Title: At1g76760, Thioredoxin Y1, chloroplastic, Arabidopsis thaliana

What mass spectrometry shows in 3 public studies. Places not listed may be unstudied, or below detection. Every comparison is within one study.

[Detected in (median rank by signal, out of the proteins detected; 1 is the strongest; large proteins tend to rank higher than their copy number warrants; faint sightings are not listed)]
  seedling  no. 3400 of 6100 (1 study)

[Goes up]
  seeds of Arabidopsis thaliana accession Cvi-0 vs seeds of Arabidopsis thaliana accession Col-0 | Cvi-0 vs Col-0, imbibed seeds, polysomal fraction | 2.9-fold (n=3)
  Arabidopsis thaliana Col-0 plants | carbon starvation vs control with carbon | 1.6-fold (n=4)
  Arabidopsis thaliana plants | carbon starvation vs control with carbon, in atg5 knockout | 1.6-fold (n=4)
  Arabidopsis thaliana plants | carbon starvation vs control with carbon, in atg7 knockout | 2.1-fold (n=4)
  Arabidopsis thaliana plants | nitrogen starvation vs control with nitrogen, in atg8 nine-gene mutant | 1.5-fold (n=4)

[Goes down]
  Arabidopsis thaliana plants | nitrogen starvation vs control with nitrogen, in atg5 knockout | 2.7-fold (n=4)